Tctp (Translationally-controlled tumor protein homolog) in Aedes aegypti [Q1HR79]

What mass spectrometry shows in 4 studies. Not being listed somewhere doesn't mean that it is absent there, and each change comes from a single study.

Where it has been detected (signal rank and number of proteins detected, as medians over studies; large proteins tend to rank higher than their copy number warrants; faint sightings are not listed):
Aag-2 cells: no. 82 of 1400 (1 study)
midgut: no. 130 of 2900 (1 study)
Aag-2 cells (Aedes aegypti with Chikungunya virus): no. 110 of 1300 (1 study)
embryo (Aedes aegypti with Wolbachia pipientis): no. 140 of 1000 (1 study)
testis (Aedes aegypti with Wolbachia pipientis): no. 480 of 2400 (1 study)
hemolymph: no. 740 of 1100 (1 study)

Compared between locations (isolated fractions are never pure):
early embryo vs testis, in Aedes aegypti: 2.3x higher (n=3)